## At1g14170 (F7A19.25 protein) in Arabidopsis thaliana

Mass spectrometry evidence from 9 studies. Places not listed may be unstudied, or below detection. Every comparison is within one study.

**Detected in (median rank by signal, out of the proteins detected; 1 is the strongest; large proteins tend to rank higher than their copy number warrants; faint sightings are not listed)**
  seed; #1400 of 7800 (1 study)
  dry seed; #1100 of 2800 (1 study)
  whole plant; #2000 of 5100 (2 studies)
  root; #2900 of 6600 (3 studies, 2500 to 3200)
  seedling; #3200 of 5800 (1 study)

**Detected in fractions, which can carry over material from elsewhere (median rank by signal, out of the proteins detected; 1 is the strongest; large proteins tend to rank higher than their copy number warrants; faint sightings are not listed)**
  seed, polysomes; #770 of 5300 (1 study)
  seed, monosomes; #1000 of 5900 (1 study)

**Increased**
  Cvi-0 vs Col-0, imbibed seeds, monosomal fraction — seeds of Arabidopsis thaliana accession Cvi-0 vs seeds of Arabidopsis thaliana accession Col-0 — 2.8× (n=3)
  Cvi-0 vs Col-0, imbibed seeds, polysomal fraction — seeds of Arabidopsis thaliana accession Cvi-0 vs seeds of Arabidopsis thaliana accession Col-0 — 1.8× (n=3)
  nitrogen starvation vs control with nitrogen, in atg7 knockout — Arabidopsis thaliana plants — 1.6× (n=4)

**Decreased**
  imbibed (48 h) vs after-ripened seeds, monosomal fraction — seeds of Arabidopsis thaliana accession Col-0 — 5.4× (n=3)
  imbibed (48 h) vs freshly harvested seeds, polysomal fraction — seeds of Arabidopsis thaliana accession Col-0 — 6.1× (n=3)
  imbibed (48 h) vs after-ripened seeds, monosomal fraction — seeds of Arabidopsis thaliana accession Cvi-0 — 2.5× (n=3)
  nitrogen starvation vs control with nitrogen — Arabidopsis thaliana Col-0 plants — 2.4× (n=4)
  nitrogen starvation vs control with nitrogen, in atg5 knockout — Arabidopsis thaliana plants — 4.7× (n=4)
  carbon starvation vs control with carbon, in atg8 nine-gene mutant — Arabidopsis thaliana plants — 2.1× (n=4)